== Os05g0508500, Os05g0508500 protein, Oryza sativa [Q6L4X5] ==

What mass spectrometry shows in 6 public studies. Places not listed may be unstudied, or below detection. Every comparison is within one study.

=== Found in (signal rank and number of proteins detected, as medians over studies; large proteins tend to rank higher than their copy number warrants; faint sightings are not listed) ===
- seed	no. 120 of 6000 (1 study)
- leaf (Oryza sativa with Schizotetranychus oryzae)	no. 180 of 510 (1 study)
- shoot	no. 520 of 4300 (1 study)
- shoot (Oryza sativa with Rhizoctonia solani)	no. 590 of 4300 (1 study)
- leaf	no. 890 of 7700 (4 studies, 210 to 2900)
- seedling	no. 730 of 4200 (1 study)

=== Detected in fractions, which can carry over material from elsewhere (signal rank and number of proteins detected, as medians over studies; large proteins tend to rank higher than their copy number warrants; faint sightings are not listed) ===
- shoot, extracellular vesicles	no. 640 of 3900 (1 study)
- shoot, extracellular vesicles (Oryza sativa with Rhizoctonia solani)	no. 660 of 3300 (1 study)

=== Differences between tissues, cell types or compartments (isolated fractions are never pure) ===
- seed vs leaf — Oryza sativa — 6-fold higher (n=3)